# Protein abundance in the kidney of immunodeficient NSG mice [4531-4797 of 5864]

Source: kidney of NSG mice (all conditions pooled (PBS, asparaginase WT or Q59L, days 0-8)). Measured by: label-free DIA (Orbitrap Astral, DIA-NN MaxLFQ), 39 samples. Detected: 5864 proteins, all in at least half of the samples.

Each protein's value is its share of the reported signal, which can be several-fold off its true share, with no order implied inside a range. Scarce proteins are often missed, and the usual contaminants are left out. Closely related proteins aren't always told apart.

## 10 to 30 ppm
Gene	Protein id	Name
Aatf	Q9JKX4	Protein AATF
Abi2	P62484	Abl interactor 2
Acacb	E9Q4Z2	Acetyl-CoA carboxylase 2
Acap2	Q6ZQK5	Arf-GAP with coiled-coil, ANK repeat and PH domain-containing protein 2
Acbd6	Q9D061	Acyl-CoA-binding domain-containing protein 6
Adck1	Q9D0L4	AarF domain-containing protein kinase 1
Adgrf5	G5E8Q8	Adhesion G protein-coupled receptor F5
Adissp	Q9D1K7	Adipose-secreted signaling protein
Adrm1	Q9JKV1	Proteasomal ubiquitin receptor ADRM1
Afg2b	A0A7N9VSG0	ATPase family gene 2 protein homolog B
Agmat	A2AS89	Guanidino acid hydrolase, mitochondrial
Akap7	Q7TN79	A-kinase anchor protein 7 isoform gamma
Akt1	P31750	RAC-alpha serine/threonine-protein kinase
Anapc7	Q9WVM3	Anaphase-promoting complex subunit 7
Ankrd13a	Q80UP5	Ankyrin repeat domain-containing protein 13A
Aqr	Q8CFQ3	RNA helicase aquarius
Arb2a	Q3TNH5	Cotranscriptional regulator ARB2A
Arhgap21	Q6DFV3	Rho GTPase-activating protein 21
Arhgap22	Q8BL80	Rho GTPase-activating protein 22
Arhgap26	Q6ZQ82	Rho GTPase-activating protein 26
Arhgap42	B2RQE8	Rho GTPase-activating protein 42
Arhgap6	O54834	Rho GTPase-activating protein 6
Arhgef15	Q5FWH6	Rho guanine nucleotide exchange factor 15
Arhgef18	Q6P9R4	Rho guanine nucleotide exchange factor 18
Arhgef28	P97433	Rho guanine nucleotide exchange factor 28
Arih2	Q9Z1K6	E3 ubiquitin-protein ligase ARIH2
Ark2n	Q8BH50	Protein ARK2N
Atp11b	Q6DFW5	Phospholipid-transporting ATPase IF
Atp7a	Q64430	Copper-transporting ATPase 1
Atrx	Q61687	Transcriptional regulator ATRX
Baiap2l2	Q80Y61	BAR/IMD domain-containing adapter protein 2-like 2
Bcat1	P24288	Branched-chain-amino-acid aminotransferase, cytosolic
Bcl9l	Q67FY2	B-cell CLL/lymphoma 9-like protein
Bop1	P97452	Ribosome biogenesis protein BOP1
Brd2	Q7JJ13	Bromodomain-containing protein 2
Brd3	Q8K2F0	Bromodomain-containing protein 3
C1qb	P14106	Complement C1q subcomponent subunit B
Card19	Q9D1I2	Caspase recruitment domain-containing protein 19
Ccdc86	Q9JJ89	Coiled-coil domain-containing protein 86
Ccm2	Q8K2Y9	Cerebral cavernous malformations protein 2 homolog
Cdc34	Q8CFI2	Ubiquitin-conjugating enzyme E2 R1
Cdc42ep2	Q8JZX9	Cdc42 effector protein 2
Cdh13	Q9WTR5	Cadherin-13
Cdk17	Q8K0D0	Cyclin-dependent kinase 17
Cdk2	P97377	Cyclin-dependent kinase 2
Cfap418	Q3UJP5	Cilia- and flagella-associated protein 418
Chuk	Q60680	Inhibitor of nuclear factor kappa-B kinase subunit alpha
Clasp1	Q80TV8	CLIP-associating protein 1
Clca3a1	Q9QX15	Calcium-activated chloride channel regulator 3A-1
Clock	O08785	Circadian locomoter output cycles protein kaput
Cmip	Q9D486	C-Maf-inducing protein
Copz2	Q9JHH9	Coatomer subunit zeta-2
Csnk1g3	Q8C4X2	Casein kinase I isoform gamma-3
Cst6	Q9D1B1	Cystatin E/M
Ctla2a	P12399	Protein CTLA-2-alpha
Dab2ip	Q3UHC7	Disabled homolog 2-interacting protein
Ddx41	Q91VN6	Probable ATP-dependent RNA helicase DDX41
Dennd3	A2RT67	DENN domain-containing protein 3
Dhdds	Q99KU1	Dehydrodolichyl diphosphate synthase complex subunit Dhdds
Dnajc6	Q80TZ3	Auxilin
Dock7	Q8R1A4	Dedicator of cytokinesis protein 7
Dstyk	Q6XUX1	Dual serine/threonine and tyrosine protein kinase
Dvl3	Q61062	Segment polarity protein dishevelled homolog DVL-3
Dync2h1	Q45VK7	Cytoplasmic dynein 2 heavy chain 1
Ece1	Q4PZA2	Endothelin-converting enzyme 1
Edem3	Q2HXL6	ER degradation-enhancing alpha-mannosidase-like protein 3
Eef1akmt1	Q9CY45	EEF1A lysine methyltransferase 1
Eif2d	Q61211	Eukaryotic translation initiation factor 2D
Eif2s3y	Q9Z0N2	Eukaryotic translation initiation factor 2 subunit 3, Y-linked
Elmo3	Q8BYZ7	Engulfment and cell motility protein 3
Eml3	Q8VC03	Echinoderm microtubule-associated protein-like 3
Endod1	Q8C522	Endonuclease domain-containing 1 protein
Entr1	A2AIW0	Endosome-associated-trafficking regulator 1
Ep300	B2RWS6	Histone acetyltransferase p300
Eral1	Q9CZU4	GTPase Era, mitochondrial
Erlec1	Q8VEH8	Endoplasmic reticulum lectin 1
Exoc3l4	Q6DIA2	Exocyst complex component 3-like protein 4
Exoc6	Q8R313	Exocyst complex component 6
Exosc2	Q8VBV3	Exosome complex component RRP4
Exosc4	Q921I9	Exosome complex component RRP41
Fam114a1	Q9D281	Protein Noxp20
Fam13a	Q8BGI4	Protein FAM13A
Fam185a	Q7TPD2	Protein FAM185A
Fam20b	Q8VCS3	Glycosaminoglycan xylosylkinase
Fbxo4	Q8CHQ0	F-box only protein 4
Fcsk	Q7TMC8	L-fucose kinase
Fig4	Q91WF7	Polyphosphoinositide phosphatase
Flt4	P35917	Vascular endothelial growth factor receptor 3
Fmnl3	Q6ZPF4	Formin-like protein 3
Fut8	Q9WTS2	Alpha-(1,6)-fucosyltransferase
Gabpa	Q00422	GA-binding protein alpha chain
Gbp2	Q9Z0E6	Guanylate-binding protein 2
Gbp7	Q91Z40	Guanylate-binding protein 7
Gmpr2	Q99L27	GMP reductase 2
Gnaz	O70443	Guanine nucleotide-binding protein G(z) subunit alpha
Golph3l	Q8R088	Golgi phosphoprotein 3-like
Gorasp2	Q99JX3	Golgi reassembly-stacking protein 2
Gpr107	Q8BUV8	Protein GPR107
Gpsm3	Q3U1Z5	G-protein-signaling modulator 3
Grpel2	O88396	GrpE protein homolog 2, mitochondrial
Gtf2e1	Q9D0D5	General transcription factor IIE subunit 1
Gtf3c1	Q8K284	General transcription factor 3C polypeptide 1
Gtf3c2	Q8BL74	General transcription factor 3C polypeptide 2
Guf1	Q8C3X4	Translation factor Guf1, mitochondrial
Gulp1	Q8K2A1	PTB domain-containing engulfment adapter protein 1
Hbq1b	Q3U0A6	Globin d1
Hsd17b2	P51658	Estradiol 17-beta-dehydrogenase 2
Ifi35	Q9D8C4	Interferon-induced 35 kDa protein homolog
Ifi47	Q61635	GTP-binding protein
Inpp5j	P59644	Phosphatidylinositol 4,5-bisphosphate 5-phosphatase A
Irf2bp1	Q8R3Y8	Interferon regulatory factor 2-binding protein 1
Irf6	P97431	Interferon regulatory factor 6
Itga7	Q61738	Integrin alpha-7
Jcad	Q5DTX6	Junctional cadherin 5-associated protein
Kat7	Q5SVQ0	Histone acetyltransferase KAT7
Kl	O35082	Klotho
Klc3	Q91W40	Kinesin light chain 3
Kri1	Q8VDQ9	Protein KRI1 homolog
Lats1	Q8BYR2	Serine/threonine-protein kinase LATS1
Ltbp4	Q8K4G1	Latent-transforming growth factor beta-binding protein 4
Ltn1	Q6A009	E3 ubiquitin-protein ligase listerin
Magi1	Q6RHR9	Membrane-associated guanylate kinase, WW and PDZ domain-containing protein 1
Magi3	Q9EQJ9	Membrane-associated guanylate kinase, WW and PDZ domain-containing protein 3
Map3k5	O35099	Mitogen-activated protein kinase kinase kinase 5
Mapk12	O08911	Mitogen-activated protein kinase 12
Mblac1	Q8BWY4	Metallo-beta-lactamase domain-containing protein 1
Mcl1	P97287	Induced myeloid leukemia cell differentiation protein Mcl-1 homolog
Mcm3	P25206	DNA replication licensing factor MCM3
Mcm4	P49717	DNA replication licensing factor MCM4
Micu1	Q8VCX5	Calcium uptake protein 1, mitochondrial
Mier1	Q5UAK0	Mesoderm induction early response protein 1
Mkln1	O89050	Muskelin
Mpp2	Q9WV34	MAGUK p55 subfamily member 2
Mrpl32	Q9DCI9	Large ribosomal subunit protein bL32m
Mrpl54	Q9CPW3	Large ribosomal subunit protein mL54
Msh6	P54276	DNA mismatch repair protein Msh6
Mta3	Q924K8	Metastasis-associated protein MTA3
Mtatp6	P00848	ATP synthase F(0) complex subunit a
Mtmr10	Q7TPM9	Myotubularin-related protein 10
Mto1	Q923Z3	5-taurinomethyluridine-[tRNA] synthase subunit MTO1, mitochondrial
Mtrf1	Q8K126	Peptide chain release factor 1, mitochondrial
Myo9b	Q9QY06	Unconventional myosin-IXb
Nat10	Q8K224	RNA cytidine acetyltransferase
Nckipsd	Q9ESJ4	NCK-interacting protein with SH3 domain
Nelfb	Q8C4Y3	Negative elongation factor B
Nfxl1	E9Q8I7	Nuclear transcription factor, X-box binding-like 1
Nos1ap	Q9D3A8	Carboxyl-terminal PDZ ligand of neuronal nitric oxide synthase protein
Nphs2	Q91X05	Podocin
Nrbf2	Q8VCQ3	Nuclear receptor-binding factor 2
Nrbp2	Q91V36	Nuclear receptor-binding protein 2
Nt5dc1	Q8C5P5	5'-nucleotidase domain-containing protein 1
Ntan1	Q64311	Protein N-terminal asparagine amidohydrolase
Nup42	Q8CIC2	Nucleoporin NUP42
Ormdl1	Q921I0	ORM1-like protein 1
Parp4	E9PYK3	Protein mono-ADP-ribosyltransferase PARP4
Parp9	Q8CAS9	Protein mono-ADP-ribosyltransferase PARP9
Pcf11	G3X9Z4	Pre-mRNA cleavage complex 2 protein Pcf11
Pde4d	Q01063	3',5'-cyclic-AMP phosphodiesterase 4D
Pdgfrb	P05622	Platelet-derived growth factor receptor beta
Pelo	Q80X73	Protein pelota homolog
Phf6	Q9D4J7	PHD finger protein 6
Pigk	Q9CXY9	GPI-anchor transamidase
Pigu	Q8K358	GPI-anchor transamidase component PIGU
Pikfyve	Q9Z1T6	1-phosphatidylinositol 3-phosphate 5-kinase
Pla2g15	Q8VEB4	Lysosomal phospholipase A and acyltransferase
Plekha1	Q8BUL6	Pleckstrin homology domain-containing family A member 1
Plekhm1	Q7TSI1	Pleckstrin homology domain-containing family M member 1
Plrg1	Q922V4	Pleiotropic regulator 1
Plxnb1	Q8CJH3	Plexin-B1
Ppil2	Q9D787	RING-type E3 ubiquitin-protein ligase PPIL2
Ppip5k2	Q6ZQB6	Inositol hexakisphosphate and diphosphoinositol-pentakisphosphate kinase 2
Prkci	Q62074	Protein kinase C iota type
Prom1	O54990	Prominin-1
Ptcd2	Q8R3K3	Pentatricopeptide repeat-containing protein 2, mitochondrial
Pth1r	P41593	Parathyroid hormone/parathyroid hormone-related peptide receptor
Ptpn12	P35831	Tyrosine-protein phosphatase non-receptor type 12
Rab10	P61027	Ras-related protein Rab-10
Rab13	Q9DD03	Ras-related protein Rab-13
Rabl3	Q9D4V7	Rab-like protein 3
Rasa1	E9PYG6	Ras GTPase-activating protein 1
Rbm15	Q0VBL3	RNA-binding protein 15
Rbm4	Q8C7Q4	RNA-binding protein 4
Rbm7	Q9CQT2	RNA-binding protein 7
Rex1bd	Q9CYZ6	Required for excision 1-B domain-containing protein
Rilp	Q5ND29	Rab-interacting lysosomal protein
Rmc1	Q8VC42	Regulator of MON1-CCZ1 complex
Rmdn2	Q8BSE0	Regulator of microtubule dynamics protein 2
Rnaseh2c	Q9CQ18	Ribonuclease H2 subunit C
Rnf113a2	Q14B01	Ring finger protein 113A2
Rpf2	Q9JJ80	Ribosome production factor 2 homolog
Rprd2	Q6NXI6	Regulation of nuclear pre-mRNA domain-containing protein 2
Rrp9	Q91WM3	U3 small nucleolar RNA-interacting protein 2
Rufy2	Q8R4C2	RUN and FYVE domain-containing protein 2
Scamp1	Q8K021	Secretory carrier-associated membrane protein 1
Scfd2	Q8BTY8	Sec1 family domain-containing protein 2
Serpina7	P61939	Thyroxine-binding globulin
Sf3b5	Q923D4	Splicing factor 3B subunit 5
Sh2d4a	Q9D7V1	SH2 domain-containing protein 4A
Sh3bp1	P55194	SH3 domain-binding protein 1
Slc15a2	Q9ES07	Solute carrier family 15 member 2
Slc22a13	Q6A4L0	Solute carrier family 22 member 13
Slc25a19	Q9DAM5	Mitochondrial thiamine pyrophosphate carrier
Slc2a4	P14142	Solute carrier family 2, facilitated glucose transporter member 4
Slc35d2	Q762D5	Nucleotide sugar transporter SLC35D2
Slc38a3	Q9DCP2	Sodium-coupled neutral amino acid transporter 3
Slc44a2	Q8BY89	Choline transporter-like protein 2
Slc7a6os	Q7TPE5	Probable RNA polymerase II nuclear localization protein SLC7A6OS
Slc9a6	A1L3P4	Sodium/hydrogen exchanger 6
Slfn5	Q8CBA2	Schlafen family member 5
Smad1	P70340	Mothers against decapentaplegic homolog 1
Smim12	Q78RX3	Small integral membrane protein 12
Soat1	Q61263	Sterol O-acyltransferase 1
Sowahc	Q8C0J6	Ankyrin repeat domain-containing protein SOWAHC
Spint1	Q9R097	Kunitz-type protease inhibitor 1
Srek1	Q8BZX4	Splicing regulatory glutamine/lysine-rich protein 1
Ssbp1	Q9CYR0	Single-stranded DNA-binding protein, mitochondrial
St8sia1	Q64687	Alpha-N-acetylneuraminide alpha-2,8-sialyltransferase
Stag1	Q9D3E6	Cohesin subunit SA-1
Stag2	O35638	Cohesin subunit SA-2
Sun1	Q9D666	SUN domain-containing protein 1
Syf2	Q9D198	Pre-mRNA-splicing factor SYF2
Taok1	Q5F2E8	Serine/threonine-protein kinase TAO1
Tbck	Q8BM85	TBC domain-containing protein kinase-like protein
Tcea3	P23881	Transcription elongation factor A protein 3
Tdrd3	Q91W18	Tudor domain-containing protein 3
Tex2	Q6ZPJ0	Testis-expressed protein 2
Tgfbrap1	Q3UR70	Transforming growth factor-beta receptor-associated protein 1
Thg1l	Q9CY52	Probable tRNA(His) guanylyltransferase
Tjap1	Q9DCD5	Tight junction-associated protein 1
Tmem106a	Q8VC04	Transmembrane protein 106A
Tmem106b	Q80X71	Transmembrane protein 106B
Tmtc3	Q8BRH0	Protein O-mannosyl-transferase TMTC3
Tnfrsf21	Q9EPU5	Tumor necrosis factor receptor superfamily member 21
Top3b	Q9Z321	DNA topoisomerase 3-beta-1
Tprn	A2AI08	Taperin
Treml1	Q8K558	Trem-like transcript 1 protein
Trim33	Q99PP7	E3 ubiquitin-protein ligase TRIM33
Trip4	Q9QXN3	Activating signal cointegrator 1
Trps1	Q925H1	Zinc finger transcription factor Trps1
Tsc22d3	Q9Z2S7	TSC22 domain family protein 3
Txnrd3	Q99MD6	Thioredoxin reductase 3
Ube3c	Q80U95	Ubiquitin-protein ligase E3C
Ubl4a	P21126	Ubiquitin-like protein 4A
Ubr5	Q80TP3	E3 ubiquitin-protein ligase UBR5
Ubxn4	Q8VCH8	UBX domain-containing protein 4
Ugt2b38	Q91WH2	glucuronosyltransferase
Unk	Q8BL48	RING finger protein unkempt homolog
Uprt	B1AVZ0	Uracil phosphoribosyltransferase homolog
Urm1	Q9D2P4	Ubiquitin-related modifier 1
Usp25	P57080	Ubiquitin carboxyl-terminal hydrolase 25
Vps37b	Q8R0J7	Vacuolar protein sorting-associated protein 37B
Vps39	Q8R5L3	Vam6/Vps39-like protein
Vps41	Q5KU39	Vacuolar protein sorting-associated protein 41 homolog
Vps53	Q8CCB4	Vacuolar protein sorting-associated protein 53 homolog
Vps8	Q0P5W1	Vacuolar protein sorting-associated protein 8 homolog
Vrk3	Q8K3G5	Serine/threonine-protein kinase VRK3
Wac	Q924H7	WW domain-containing adapter protein with coiled-coil
Wbp4	Q61048	WW domain-binding protein 4
Wdr20	Q3UWE6	WD repeat-containing protein 20
Wnk4	Q80UE6	Serine/threonine-protein kinase WNK4
Xpnpep3	B7ZMP1	Xaa-Pro aminopeptidase 3
Xpo4	Q9ESJ0	Exportin-4
Xpo5	Q924C1	Exportin-5
Yif1b	Q9CX30	Protein YIF1B
Znf598	Q80YR4	E3 ubiquitin-protein ligase ZNF598
Znf830	Q8R1N0	Zinc finger protein 830
Zng1	Q8VEH6	Zinc-regulated GTPase metalloprotein activator 1